Title: Tecrl (Trans-2,3-enoyl-CoA reductase-like) in Rattus norvegicus [D4A1Y9]

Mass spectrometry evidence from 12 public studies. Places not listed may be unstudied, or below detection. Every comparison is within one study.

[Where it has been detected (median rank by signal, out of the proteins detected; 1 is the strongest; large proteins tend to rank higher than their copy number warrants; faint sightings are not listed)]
left ventricle [no. 1300 of 5400 (1 study)]
right atrium [no. 1700 of 5700 (1 study)]
heart [no. 1500 of 4400 (7 studies, 960 to 2100)]
right ventricle [no. 1700 of 5300 (1 study)]
heart left ventricle [no. 1400 of 3300 (4 studies, 1100 to 2200)]
left atrium [no. 1800 of 5600 (1 study)]

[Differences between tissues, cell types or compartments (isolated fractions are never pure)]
heart tissue of rats; left atrium vs left ventricle: 2.1-fold lower (n=3)